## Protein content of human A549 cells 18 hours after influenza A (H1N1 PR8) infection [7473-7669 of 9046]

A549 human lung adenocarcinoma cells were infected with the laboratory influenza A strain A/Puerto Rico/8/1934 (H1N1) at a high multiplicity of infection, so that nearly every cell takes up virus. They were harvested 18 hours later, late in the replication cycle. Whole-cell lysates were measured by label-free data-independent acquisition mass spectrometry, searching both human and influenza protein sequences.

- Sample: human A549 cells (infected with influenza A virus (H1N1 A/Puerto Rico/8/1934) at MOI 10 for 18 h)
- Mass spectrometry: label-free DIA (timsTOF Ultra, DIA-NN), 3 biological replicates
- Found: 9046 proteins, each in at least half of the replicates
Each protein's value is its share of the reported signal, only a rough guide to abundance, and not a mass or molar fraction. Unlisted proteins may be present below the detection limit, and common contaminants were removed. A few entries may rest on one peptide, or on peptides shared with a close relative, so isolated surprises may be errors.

| symbol | name | abundance (ppm) | found in |
| --- | --- | --- | --- |
| SEMA4G | Semaphorin-4G | 5.7 | 3/3 |
| SSX2IP | Afadin- and alpha-actinin-binding protein | 5.7 | 3/3 |
| SPOUT1 | 28S rRNA (uridine-N(3))-methyltransferase | 5.7 | 3/3 |
| CYB561D2 | Transmembrane reductase CYB561D2 | 5.7 | 3/3 |
| CDH6 | Cadherin-6 | 5.7 | 3/3 |
| SLC25A43 | Solute carrier family 25 member 43 | 5.7 | 3/3 |
| GFOD2 | Glucose-fructose oxidoreductase domain-containing protein 2 | 5.7 | 3/3 |
| LINC01545 | Putative uncharacterized protein encoded by LINC01545 | 5.7 | 2/3 |
| ITGB3BP | Centromere protein R | 5.6 | 3/3 |
| SDHAF3 | Succinate dehydrogenase assembly factor 3, mitochondrial | 5.6 | 3/3 |
| CTC1 | CST complex subunit CTC1 | 5.6 | 3/3 |
| BDKRB2 | B2 bradykinin receptor | 5.6 | 3/3 |
| TATDN3 | Deoxyribonuclease TATDN3 | 5.6 | 3/3 |
| INO80B | INO80 complex subunit B | 5.6 | 3/3 |
| FUT5 | 4-galactosyl-N-acetylglucosaminide 3-alpha-L-fucosyltransferase FUT5 | 5.6 | 3/3 |
| ZBTB7A | Zinc finger and BTB domain-containing protein 7A | 5.6 | 3/3 |
| RAB26 | Ras-related protein Rab-26 | 5.6 | 3/3 |
| MT-ND1 | NADH-ubiquinone oxidoreductase chain 1 | 5.6 | 3/3 |
| RC3H2 | Roquin-2 | 5.6 | 3/3 |
| PIGP | Phosphatidylinositol N-acetylglucosaminyltransferase subunit P | 5.6 | 3/3 |
| PPP6R2 | Serine/threonine-protein phosphatase 6 regulatory subunit 2 | 5.6 | 3/3 |
| ZNF865 | Zinc finger protein 865 | 5.6 | 3/3 |
| MED21 | Mediator of RNA polymerase II transcription subunit 21 | 5.6 | 3/3 |
| MFSD11 | UNC93-like protein MFSD11 | 5.6 | 3/3 |
| L3MBTL3 | Lethal(3)malignant brain tumor-like protein 3 | 5.6 | 3/3 |
| TRIB3 | Tribbles homolog 3 | 5.6 | 3/3 |
| ZNF512B | Zinc finger protein 512B | 5.6 | 3/3 |
| MYRF | Myelin regulatory factor | 5.6 | 2/3 |
| CCDC88C | Protein Daple | 5.6 | 3/3 |
| METTL15 | 12S rRNA N(4)-cytidine methyltransferase METTL15 | 5.6 | 3/3 |
| TAGLN3 | Transgelin-3 | 5.6 | 3/3 |
| DUS4L | tRNA-dihydrouridine(20a/20b) synthase [NAD(P)+]-like | 5.6 | 3/3 |
| JADE2 | E3 ubiquitin-protein ligase Jade-2 | 5.6 | 3/3 |
| ATP2A3 | Sarcoplasmic/endoplasmic reticulum calcium ATPase 3 | 5.6 | 3/3 |
| NRM | Nurim | 5.6 | 3/3 |
| MICALL2 | MICAL-like protein 2 | 5.6 | 3/3 |
| ACACB | Acetyl-CoA carboxylase 2 | 5.6 | 3/3 |
| GPN3 | GPN-loop GTPase 3 | 5.6 | 3/3 |
| SC5D | Lathosterol oxidase | 5.6 | 3/3 |
| LARP1B | La-related protein 1B | 5.6 | 3/3 |
| SKA2 | Spindle and kinetochore-associated protein 2 | 5.6 | 3/3 |
| DCAF16 | DDB1- and CUL4-associated factor 16 | 5.6 | 3/3 |
| FAM111B | Serine protease FAM111B | 5.6 | 3/3 |
| RNF139 | E3 ubiquitin-protein ligase RNF139 | 5.6 | 3/3 |
| SLC25A36 | Solute carrier family 25 member 36 | 5.6 | 3/3 |
| TMEM17 | Transmembrane protein 17 | 5.6 | 3/3 |
| POP5 | Ribonuclease P/MRP protein subunit POP5 | 5.5 | 3/3 |
| ASH1L | Histone-lysine N-methyltransferase ASH1L | 5.5 | 3/3 |
| PEDS1 | Plasmanylethanolamine desaturase 1 | 5.5 | 3/3 |
| GPRIN3 | G protein-regulated inducer of neurite outgrowth 3 | 5.5 | 3/3 |
| SYT6 | Synaptotagmin-6 | 5.5 | 3/3 |
| FZR1 | Fizzy-related protein homolog | 5.5 | 3/3 |
| BMAL1 | Basic helix-loop-helix ARNT-like protein 1 | 5.5 | 3/3 |
| ZNF317 | Zinc finger protein 317 | 5.5 | 3/3 |
| KLHL8 | Kelch-like protein 8 | 5.5 | 3/3 |
| AEBP2 | Zinc finger protein AEBP2 | 5.5 | 3/3 |
| TMEM183A | Transmembrane protein 183A | 5.5 | 3/3 |
| FAM171B | Protein FAM171B | 5.5 | 3/3 |
| KDM8 | Bifunctional peptidase and arginyl-hydroxylase JMJD5 | 5.5 | 3/3 |
| PWWP2A | PWWP domain-containing protein 2A | 5.5 | 3/3 |
| WWP1 | NEDD4-like E3 ubiquitin-protein ligase WWP1 | 5.5 | 3/3 |
| HUS1 | Checkpoint protein HUS1 | 5.5 | 3/3 |
| DOLPP1 | Dolichyldiphosphatase 1 | 5.5 | 2/3 |
| PCDHA4 | Protocadherin alpha-4 | 5.5 | 2/3 |
| PALM3 | Paralemmin-3 | 5.5 | 2/3 |
| C1orf43 | Protein C1orf43 | 5.5 | 3/3 |
| DRAM2 | DNA damage-regulated autophagy modulator protein 2 | 5.5 | 3/3 |
| TMEM167B | Protein kish-B | 5.5 | 2/3 |
| MGAT5B | Alpha-1,6-mannosylglycoprotein 6-beta-N-acetylglucosaminyltransferase B | 5.5 | 3/3 |
| HOOK2 | Protein Hook homolog 2 | 5.5 | 3/3 |
| WDR17 | WD repeat-containing protein 17 | 5.5 | 3/3 |
| SNRNP48 | U11/U12 small nuclear ribonucleoprotein 48 kDa protein | 5.5 | 3/3 |
| ABHD4 | (Lyso)-N-acylphosphatidylethanolamine lipase | 5.5 | 3/3 |
| CINP | Cyclin-dependent kinase 2-interacting protein | 5.5 | 3/3 |
| LSAMP | Limbic system-associated membrane protein | 5.5 | 3/3 |
| MAN1A1 | Mannosyl-oligosaccharide 1,2-alpha-mannosidase IA | 5.5 | 3/3 |
| FOXA1 | Hepatocyte nuclear factor 3-alpha | 5.5 | 3/3 |
| RNF138 | E3 ubiquitin-protein ligase RNF138 | 5.5 | 3/3 |
| LRMDA | Leucine-rich melanocyte differentiation-associated protein | 5.5 | 3/3 |
| DGAT1 | Diacylglycerol O-acyltransferase 1 | 5.4 | 3/3 |
| TMEM9B | Transmembrane protein 9B | 5.4 | 3/3 |
| ZFYVE21 | Zinc finger FYVE domain-containing protein 21 | 5.4 | 3/3 |
| TAF9B | Transcription initiation factor TFIID subunit 9B | 5.4 | 3/3 |
| NFKBIE | NF-kappa-B inhibitor epsilon | 5.4 | 3/3 |
| APPBP2 | Amyloid protein-binding protein 2 | 5.4 | 3/3 |
| STAT5A | Signal transducer and activator of transcription 5A | 5.4 | 3/3 |
| ZNF407 | Zinc finger protein 407 | 5.4 | 3/3 |
| WIPF3 | WAS/WASL-interacting protein family member 3 | 5.4 | 3/3 |
| NCAPD3 | Condensin-2 complex subunit D3 | 5.4 | 3/3 |
| BHLHE40 | Class E basic helix-loop-helix protein 40 | 5.4 | 3/3 |
| ZBED3 | Zinc finger BED domain-containing protein 3 | 5.4 | 3/3 |
| COL4A2 | Collagen alpha-2(IV) chain | 5.4 | 3/3 |
| MAFK | Transcription factor MafK | 5.4 | 3/3 |
| PARD3B | Partitioning defective 3 homolog B | 5.4 | 3/3 |
| NMRK1 | Nicotinamide riboside kinase 1 | 5.4 | 3/3 |
| CLTCL1 | Clathrin heavy chain 2 | 5.4 | 3/3 |
| DPY19L4 | Probable C-mannosyltransferase DPY19L4 | 5.4 | 3/3 |
| ALG14 | UDP-N-acetylglucosamine transferase subunit ALG14 | 5.4 | 3/3 |
| SERGEF | Secretion-regulating guanine nucleotide exchange factor | 5.4 | 3/3 |
| CHSY1 | Chondroitin sulfate synthase 1 | 5.4 | 3/3 |
| TLCD4 | TLC domain-containing protein 4 | 5.4 | 3/3 |
| KCTD3 | BTB/POZ domain-containing protein KCTD3 | 5.4 | 3/3 |
| TRPM7 | Transient receptor potential cation channel subfamily M member 7 | 5.4 | 3/3 |
| TGFBR2 | TGF-beta receptor type-2 | 5.4 | 3/3 |
| ZNF280D | Zinc finger protein 280D | 5.4 | 3/3 |
| CRABP1 | Cellular retinoic acid-binding protein 1 | 5.4 | 3/3 |
| OGFOD3 | 2-oxoglutarate and iron-dependent oxygenase domain-containing protein 3 | 5.4 | 3/3 |
| VPS9D1 | VPS9 domain-containing protein 1 | 5.4 | 3/3 |
| AMPD3 | AMP deaminase 3 | 5.4 | 3/3 |
| PLBD1 | Phospholipase B-like 1 | 5.4 | 3/3 |
| GATAD1 | GATA zinc finger domain-containing protein 1 | 5.4 | 2/3 |
| DNAJC30 | DnaJ homolog subfamily C member 30, mitochondrial | 5.4 | 3/3 |
| EYA4 | Protein phosphatase EYA4 | 5.4 | 3/3 |
| CC2D2A | Coiled-coil and C2 domain-containing protein 2A | 5.4 | 3/3 |
| PHETA1 | Sesquipedalian-1 | 5.4 | 3/3 |
| MOB3A | MOB kinase activator 3A | 5.4 | 3/3 |
| ANTKMT | Adenine nucleotide translocase lysine N-methyltransferase | 5.4 | 3/3 |
| PIGW | Glucosaminyl-phosphatidylinositol-acyltransferase PIGW | 5.4 | 3/3 |
| IDNK | Probable gluconokinase | 5.4 | 3/3 |
| BCORL1 | BCL-6 corepressor-like protein 1 | 5.3 | 3/3 |
| P4HTM | Transmembrane prolyl 4-hydroxylase | 5.3 | 3/3 |
| TIMP2 | Metalloproteinase inhibitor 2 | 5.3 | 3/3 |
| FPGS | Folylpolyglutamate synthase, mitochondrial | 5.3 | 3/3 |
| HMMR | Hyaluronan mediated motility receptor | 5.3 | 3/3 |
| CES3 | Carboxylesterase 3 | 5.3 | 2/3 |
| SLC16A6 | Monocarboxylate transporter 7 | 5.3 | 3/3 |
| USP1 | Ubiquitin carboxyl-terminal hydrolase 1 | 5.3 | 3/3 |
| DDX11 | ATP-dependent DNA helicase DDX11 | 5.3 | 3/3 |
| ZNF511 | Zinc finger protein 511 | 5.3 | 3/3 |
| GSTA2 | Glutathione S-transferase A2 | 5.3 | 3/3 |
| GMPR | GMP reductase 1 | 5.3 | 3/3 |
| CDKL5 | Cyclin-dependent kinase-like 5 | 5.3 | 3/3 |
| DTL | Denticleless protein homolog | 5.3 | 3/3 |
| CPQ | Carboxypeptidase Q | 5.3 | 3/3 |
| DVL1 | Segment polarity protein dishevelled homolog DVL-1 | 5.3 | 3/3 |
| POLL | DNA polymerase lambda | 5.3 | 3/3 |
| ASZ1 | Ankyrin repeat, SAM and basic leucine zipper domain-containing protein 1 | 5.3 | 3/3 |
| IFT52 | Intraflagellar transport protein 52 homolog | 5.3 | 3/3 |
| RSBN1 | Lysine-specific demethylase 9 | 5.3 | 3/3 |
| RAB3IP | Rab-3A-interacting protein | 5.3 | 3/3 |
| FBXL19 | F-box/LRR-repeat protein 19 | 5.3 | 3/3 |
| PLSCR3 | Phospholipid scramblase 3 | 5.3 | 3/3 |
| ZNF277 | Zinc finger protein 277 | 5.3 | 3/3 |
| C15orf39 | Uncharacterized protein C15orf39 | 5.3 | 3/3 |
| ZFP37 | Zinc finger protein 37 homolog | 5.3 | 3/3 |
| DCAF4 | DDB1- and CUL4-associated factor 4 | 5.3 | 3/3 |
| PIP4P2 | Type 2 phosphatidylinositol 4,5-bisphosphate 4-phosphatase | 5.3 | 3/3 |
| PAPPA | Pappalysin-1 | 5.2 | 3/3 |
| MSRB3 | Methionine-R-sulfoxide reductase B3 | 5.2 | 3/3 |
| ARHGAP10 | Rho GTPase-activating protein 10 | 5.2 | 3/3 |
| ALMS1 | Centrosome-associated protein ALMS1 | 5.2 | 3/3 |
| TTC7B | Tetratricopeptide repeat protein 7B | 5.2 | 3/3 |
| RARRES1 | Retinoic acid receptor responder protein 1 | 5.2 | 3/3 |
| EIF4EBP1 | Eukaryotic translation initiation factor 4E-binding protein 1 | 5.2 | 3/3 |
| C1orf198 | Uncharacterized protein C1orf198 | 5.2 | 3/3 |
| USP38 | Ubiquitin carboxyl-terminal hydrolase 38 | 5.2 | 3/3 |
| THUMPD2 | U6 snRNA (guanine-N(2))-methyltransferase THUMPD2 | 5.2 | 3/3 |
| NFXL1 | NF-X1-type zinc finger protein NFXL1 | 5.2 | 3/3 |
| NCOA1 | Nuclear receptor coactivator 1 | 5.2 | 3/3 |
| NDST1 | Bifunctional heparan sulfate N-deacetylase/N-sulfotransferase 1 | 5.2 | 3/3 |
| CETN3 | Centrin-3 | 5.2 | 3/3 |
| KIF18A | Kinesin-like protein KIF18A | 5.2 | 3/3 |
| C6orf47 | Uncharacterized protein C6orf47 | 5.2 | 3/3 |
| SYDE1 | Rho GTPase-activating protein SYDE1 | 5.2 | 3/3 |
| VSIR | V-type immunoglobulin domain-containing suppressor of T-cell activation | 5.2 | 3/3 |
| ETV3 | ETS translocation variant 3 | 5.2 | 3/3 |
| SNRK | SNF-related serine/threonine-protein kinase | 5.2 | 3/3 |
| TUT1 | Speckle targeted PIP5K1A-regulated poly(A) polymerase | 5.2 | 3/3 |
| ANKRD10 | Ankyrin repeat domain-containing protein 10 | 5.2 | 3/3 |
| HOXB7 | Homeobox protein Hox-B7 | 5.2 | 3/3 |
| APLP2 | Amyloid beta precursor like protein 2 | 5.2 | 3/3 |
| YAE1 | Protein YAE1 homolog | 5.2 | 3/3 |
| CDC25C | M-phase inducer phosphatase 3 | 5.2 | 2/3 |
| MTIF3 | Translation initiation factor IF-3, mitochondrial | 5.2 | 3/3 |
| DYNC2LI1 | Cytoplasmic dynein 2 light intermediate chain 1 | 5.2 | 3/3 |
| CCNY | Cyclin-Y | 5.2 | 3/3 |
| RIC1 | Guanine nucleotide exchange factor subunit RIC1 | 5.2 | 3/3 |
| MTCL3 | Microtubule cross-linking factor 3 | 5.2 | 3/3 |
| CHPT1 | Cholinephosphotransferase 1 | 5.2 | 3/3 |
| TMTC4 | Protein O-mannosyl-transferase TMTC4 | 5.2 | 3/3 |
| AGMO | Alkylglycerol monooxygenase | 5.2 | 3/3 |
| SFT2D3 | Vesicle transport protein SFT2C | 5.2 | 3/3 |
| TRAF4 | TNF receptor-associated factor 4 | 5.2 | 3/3 |
| NHSL2 | NHS-like protein 2 | 5.1 | 3/3 |
| TMEM128 | Transmembrane protein 128 | 5.1 | 3/3 |
| SIRT7 | NAD-dependent protein deacetylase sirtuin-7 | 5.1 | 2/3 |
| SIMC1 | SUMO-interacting motif-containing protein 1 | 5.1 | 3/3 |
| CLUAP1 | Clusterin-associated protein 1 | 5.1 | 3/3 |
| DHX58 | ATP-dependent RNA helicase DHX58 | 5.1 | 3/3 |
| CHEK1 | Serine/threonine-protein kinase Chk1 | 5.1 | 3/3 |
| MYORG | Myogenesis-regulating glycosidase | 5.1 | 3/3 |
| NFATC1 | Nuclear factor of activated T-cells, cytoplasmic 1 | 5.1 | 3/3 |
| FOXP1 | Forkhead box protein P1 | 5.1 | 3/3 |
| CALCOCO1 | Calcium-binding and coiled-coil domain-containing protein 1 | 5.1 | 3/3 |
| TCF12 | Transcription factor 12 | 5.1 | 3/3 |
| TTPAL | Alpha-tocopherol transfer protein-like | 5.1 | 3/3 |
| TADA2A | Transcriptional adapter 2-alpha | 5.1 | 3/3 |